**Proteins of the cerebral cortex in wild-type domestic minipigs (rows 1–207 of 4561)**

Cerebral cortex was taken from adult wild-type minipigs, the non-transgenic siblings in a Huntington's disease model colony, after the animals were perfused with saline to flush out blood. Proteins were extracted with a detergent buffer, digested with Lys-C and trypsin, and measured by data-independent acquisition. Peptides were assigned using a porcine brain spectral library combined with library-free matching.

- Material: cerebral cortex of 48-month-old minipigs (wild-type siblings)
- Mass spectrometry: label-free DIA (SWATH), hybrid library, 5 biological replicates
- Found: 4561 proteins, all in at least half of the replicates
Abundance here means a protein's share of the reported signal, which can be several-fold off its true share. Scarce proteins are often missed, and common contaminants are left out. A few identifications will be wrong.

Rank	Gene	Name	Amount (ppm)
1	P02554	Tubulin beta chain	29000
2	TUBA1B	Tubulin alpha-1B chain	26000
3	ACTB	Actin, cytoplasmic 1	21000
4	GFAP	Glial fibrillary acidic protein	20000
5	DPYSL2	Dihydropyrimidinase-related protein 2	17000
6	GAPDH	Glyceraldehyde-3-phosphate dehydrogenase	15000
7	CKB	Creatine kinase B-type	15000
8	SPTAN1	Spectrin alpha, non-erythrocytic 1	10000
9	ALDOC	Fructose-bisphosphate aldolase	10000
10	ATP5F1A	ATP synthase F(1) complex subunit alpha, mitochondrial	9900
11	ATP5F1B	ATP synthase subunit beta	9300
12	MDH2	Malate dehydrogenase, mitochondrial	9300
13	HSPA8	Heat shock protein family A (Hsp70) member 8	8700
14	CLTC	Clathrin heavy chain	8300
15	SPTBN1	Spectrin beta chain	8300
16	PEBP1	Phosphatidylethanolamine-binding protein 1	7800
17	ATP1A2	Sodium/potassium-transporting ATPase subunit alpha-2	7300
18	MBP	Myelin basic protein	7200
19	TPI1	Triosephosphate isomerase	7200
20	MDH1	Malate dehydrogenase, cytoplasmic	7100
21	PKM	Pyruvate kinase	6900
22	PLP1	Myelin proteolipid protein	6700
23	STXBP1	Syntaxin-binding protein 1	6300
24	LDHB	L-lactate dehydrogenase B chain	6100
25	CALM3	Calmodulin 3	6100
26	ENO2	phosphopyruvate hydratase	6100
27	MAP2	Microtubule-associated protein	6100
28	HSP90AB1	Heat shock protein 90 alpha family class B member 1	6000
29	YWHAG	Tyrosine 3-monooxygenase/tryptophan 5-monooxygenase activation protein gamma	5800
30	CFL1	Cofilin-1	5400
31	ENO1	phosphopyruvate hydratase	5400
32	CNP	2',3'-cyclic-nucleotide 3'-phosphodiesterase	5300
33	PPIA	Peptidyl-prolyl cis-trans isomerase A	5100
34	ACO2	Aconitate hydratase, mitochondrial	5000
35	SYN1	Synapsin-1	4600
36	HSP90AA1	Heat shock protein HSP 90-alpha	4500
37	GOT2	Aspartate aminotransferase, mitochondrial	3900
38	LOC110258323	Protein S100	3900
39	TUBB6	Tubulin beta chain	3800
40	PGK1	Phosphoglycerate kinase 1	3800
41	BASP1	Brain abundant membrane attached signal protein 1	3700
42	GOT1	Aspartate aminotransferase, cytoplasmic	3600
43	TUBB2B	Tubulin, beta 2B class IIb	3600
44	MAP1B	Microtubule associated protein 1B	3600
45	PRDX2	Peroxiredoxin-2	3500
46	GPI	Glucose-6-phosphate isomerase	3400
47	GNAO1	Guanine nucleotide-binding protein G(o) subunit alpha	3400
48	DYNC1H1	Cytoplasmic dynein 1 heavy chain 1	3300
49	SNCA	Alpha-synuclein	3300
50	NSF	Vesicle-fusing ATPase	3300
51	A0A4X1SUR0		3200
52	SLC25A5	ADP/ATP translocase	3200
53	HSPD1	60 kDa heat shock protein, mitochondrial	3200
54	fabp7	Brain-type fatty acid-binding protein	3200
55	DNM1	Dynamin-1	3100
56	TUBA4A	Tubulin alpha chain	3100
57	GLUD1	Glutamate dehydrogenase 1, mitochondrial	3000
58	GNB1	G protein subunit beta 1	3000
59	UCHL1	Ubiquitin carboxyl-terminal hydrolase isozyme L1	2900
60	MAP1A	Microtubule associated protein 1A	2800
61	PYGB	Alpha-1,4 glucan phosphorylase	2800
62	HK1	hexokinase	2800
63	PARK7	Parkinson disease protein 7 homolog	2800
64	S100A1	Protein S100-A1	2700
65	GLUL	Glutamine synthetase	2700
66	CKMT1A	Creatine kinase U-type, mitochondrial	2700
67	HSPA1B	Heat shock 70 kDa protein 1B	2700
68	GDI2	Rab GDP dissociation inhibitor beta	2600
69	VDAC1	Non-selective voltage-gated ion channel VDAC1	2600
70	GDI1	Rab GDP dissociation inhibitor	2600
71	DPYSL3	Dihydropyrimidinase like 3	2600
72	TPPP	Tubulin polymerization promoting protein	2600
73	SYN2	Synapsin II	2500
74	CS	Citrate synthase, mitochondrial	2500
75	PGAM1	Phosphoglycerate mutase	2500
76	ATP6V1A	V-type proton ATPase catalytic subunit A	2500
77	TUBB4B	Tubulin beta chain	2500
78	GSTP1	Glutathione S-transferase	2400
79	ATP1B1	Sodium/potassium-transporting ATPase subunit beta-1	2400
80	THY1	Thy-1 membrane glycoprotein	2400
81	CRMP1	Dihydropyrimidinase-related protein 1	2300
82	ATP1A3	Sodium/potassium-transporting ATPase subunit alpha	2300
83	HSPA5	Endoplasmic reticulum chaperone BIP	2200
84	CNTN1	Contactin-1	2200
85	DNM3	Dynamin-2	2100
86	TUBA1A	Tubulin alpha-1A chain	2100
87	GNAI2	Guanine nucleotide-binding protein G(i) subunit alpha-2	2000
88	TUBB3	Tubulin beta chain	2000
89	SYT1	Synaptotagmin	2000
90	ATP6V1B2	Vacuolar proton pump subunit B	1900
91	ACTA2	Actin alpha 2, smooth muscle	1900
92	YWHAH	Tyrosine 3-monooxygenase/tryptophan 5-monooxygenase activation protein eta	1800
93	VIM	Vimentin	1800
94	VDAC2	Non-selective voltage-gated ion channel VDAC2	1800
95	PLEC	Plectin	1800
96	ANXA6	Annexin	1800
97	ANK2	Ankyrin 2	1800
98	SH3GL2	SH3 domain containing GRB2 like 2, endophilin A1	1800
99	MIF	Macrophage migration inhibitory factor	1800
100	AP2B1	AP complex subunit beta	1800
101	GAP43	Neuromodulin	1700
102	YWHAB	Tyrosine 3-monooxygenase/tryptophan 5-monooxygenase activation protein beta	1700
103	SCRN1	Secernin 1	1600
104	SLC1A3	Amino acid transporter	1600
105	tkt	Transketolase	1600
106	VCP	Transitional endoplasmic reticulum ATPase	1600
107	PRDX3	Thioredoxin-dependent peroxide reductase, mitochondrial	1600
108	SEPTIN11	Septin	1600
109	TUBB4A	Tubulin beta chain	1600
110	NEFL	Neurofilament light polypeptide	1600
111	AP2A1	AP-2 complex subunit alpha	1500
112	MAPT	Microtubule-associated protein	1500
113	UBA1	Ubiquitin-like modifier-activating enzyme 1	1500
114	IDH2	Isocitrate dehydrogenase [NADP], mitochondrial	1500
115	NPEPPS	Aminopeptidase	1500
116	HSPE1	10 kDa heat shock protein, mitochondrial	1400
117	FSCN1	Fascin	1400
118	YWHAE	Tyrosine 3-monooxygenase/tryptophan 5-monooxygenase activation protein epsilon	1400
119	DBI	Acyl-CoA-binding protein	1400
120	DLAT	Acetyltransferase component of pyruvate dehydrogenase complex	1400
121	HSP90B1	Endoplasmin	1300
122	GNA13	G protein subunit alpha 13	1300
123	STX1B	Syntaxin-1B	1300
124	ABAT	4-aminobutyrate aminotransferase, mitochondrial	1300
125	TNR	Tenascin-R	1300
126	INA	Alpha-internexin	1300
127	SNCB	Beta-synuclein	1300
128	SELENBP1	Methanethiol oxidase	1200
129	SEPTIN7	Septin	1200
130	IDH3A	Isocitrate dehydrogenase [NAD] subunit alpha, mitochondrial	1200
131	HSPA9	Stress-70 protein, mitochondrial	1200
132	YWHAQ	Tyrosine 3-monooxygenase/tryptophan 5-monooxygenase activation protein theta	1200
133	ENO3	Beta-enolase	1200
134	HSPA6	Heat shock 70 kDa protein 6	1200
135	PPP2R1A	Serine/threonine-protein phosphatase 2A 65 kDa regulatory subunit A alpha isoform	1200
136	SNAP25	Multifunctional fusion protein	1200
137	RAB3A	Ras-related protein Rab-3A	1100
138	SNAP91	Clathrin coat assembly protein AP180	1100
139	NEFM	Neurofilament medium polypeptide	1100
140	PYGM	Alpha-1,4 glucan phosphorylase	1100
141	PRDX5	Peroxiredoxin-5	1100
142	NFASC	Neurofascin	1100
143	NDUFS1	NADH-ubiquinone oxidoreductase 75 kDa subunit, mitochondrial	1100
144	MAP6	Microtubule associated protein 6	1100
145	ATP6V0A1	V-type proton ATPase subunit a	1100
146	HPRT1	Hypoxanthine-guanine phosphoribosyltransferase	1100
147	UQCRC1	Cytochrome b-c1 complex subunit 1, mitochondrial	1100
148	FASN	Fatty acid synthase	1100
149	COX4I1	Cytochrome c oxidase subunit 4	1100
150	PDHB	Pyruvate dehydrogenase E1 component subunit beta	1100
151	GDA	Guanine deaminase	1100
152	STMN1	Stathmin	1100
153	FGD4	Dynamin-1-like protein	1100
154	TUBB	Tubulin beta chain	1100
155	CRYM	Ketimine reductase mu-crystallin	1100
156	ATP5PD	ATP synthase peripheral stalk subunit d	1100
157	SUCLA2	Succinate--CoA ligase [ADP-forming] subunit beta, mitochondrial	1100
158	PFKM	ATP-dependent 6-phosphofructokinase	1000
159	PDIA3	Protein disulfide-isomerase	1000
160	AMPH	Amphiphysin	1000
161	CKM	Creatine kinase M-type	1000
162	PCMT1	Protein-L-isoaspartate(D-aspartate) O-methyltransferase	1000
163	BIN1	Myc box-dependent-interacting protein 1	1000
164	PHGDH	D-3-phosphoglycerate dehydrogenase	1000
165	HSPH1	Heat shock protein 105 kDa	1000
166	ACTN4	F-actin cross-linking protein	1000
167	GAPDHS	Glyceraldehyde-3-phosphate dehydrogenase	1000
168	VSNL1	Visinin-like protein 1	1000
169	NME2	Nucleoside diphosphate kinase B	950
170	CCT2	T-complex protein 1 subunit beta	940
171	TAGLN3	Transgelin-3	930
172	SOD2	Superoxide dismutase	920
173	PEA15	Astrocytic phosphoprotein PEA-15	910
174	GPM6A	Neuronal membrane glycoprotein M6-a	910
175	SLC25A3	Solute carrier family 25 member 3	900
176	CAMK2A	calcium/calmodulin-dependent protein kinase	890
177	SYP	Synaptophysin	880
178	TUFM	Elongation factor Tu	880
179	SYNJ1	Synaptojanin-1	870
180	PPP3CA	Serine/threonine-protein phosphatase	870
181	STIP1	Stress-induced-phosphoprotein 1	870
182	SLC25A6	ADP/ATP translocase 3	860
183	RTN4	Reticulon	860
184	ADD1	Alpha-adducin	850
185	NCAM1	Neural cell adhesion molecule 1	850
186	HSPA12A	Heat shock 70 kDa protein 12A	830
187	MAPK1	Mitogen-activated protein kinase	820
188	EEF2	Elongation factor 2	820
189	COX6B	Cytochrome c oxidase subunit	820
190	PLCB1	1-phosphatidylinositol 4,5-bisphosphate phosphodiesterase	820
191	NCDN	Neurochondrin	810
192	SDHA	Succinate dehydrogenase [ubiquinone] flavoprotein subunit, mitochondrial	810
193	RAB1A	Ras-related protein Rab-1A	810
194	QDPR	Dihydropteridine reductase	800
195	ATP2B1	Calcium-transporting ATPase	800
196	PC	Pyruvate carboxylase	800
197	ATP6V1C1	V-type proton ATPase subunit C	790
198	CCT5	T-complex protein 1 subunit epsilon	790
199	LOC110255331	Uncharacterized protein	780
200	ARHGDIA	Rho GDP-dissociation inhibitor 1	780
201	ANXA5	Annexin	780
202	ARF1	ADP ribosylation factor 1	780
203	AP2M1	AP-2 complex subunit mu	770
204	DDAH1	Dimethylarginine dimethylaminohydrolase 1	770
205	TRAP1	Heat shock protein 75 kDa, mitochondrial	760
206	DLD	Dihydrolipoyl dehydrogenase, mitochondrial	760
207	ATP5F1C	ATP synthase subunit gamma	750

Cytoskeletal proteins (tubulins, actin, spectrins) and glycolytic enzymes lead the list. Markers of the cortex's mixed cell types appear near the top: astrocytic GFAP, ATP1A2 and ALDOC; neuronal SYN1, SNCA, STXBP1 and MAP2; and the myelin proteins MBP, PLP1 and CNP.